APZ42_023953 (Translocation protein SEC63) in Daphnia magna [A0A0P5VMU2]

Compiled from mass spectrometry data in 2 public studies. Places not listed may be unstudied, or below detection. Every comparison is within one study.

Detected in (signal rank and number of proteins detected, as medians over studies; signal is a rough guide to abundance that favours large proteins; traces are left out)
* gut — #1600 of 5000 (1 study)
* whole organism — #1500 of 2300 (1 study)
* whole body — #2300 of 4400 (1 study)